Title: TG 22:4_36:6

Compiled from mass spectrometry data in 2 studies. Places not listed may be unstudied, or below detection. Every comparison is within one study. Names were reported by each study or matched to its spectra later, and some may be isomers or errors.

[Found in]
• liver (Mus musculus); 1 study
• liver tumor (Mus musculus); 1 study

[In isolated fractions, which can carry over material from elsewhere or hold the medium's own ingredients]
• SH-SY5Y cells, endolysosomes (Homo sapiens); 1 study

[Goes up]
• high fat diet vs control diet, both PBS injected — liver of adult male C57BL/6N mice — 4.6-fold (n=4)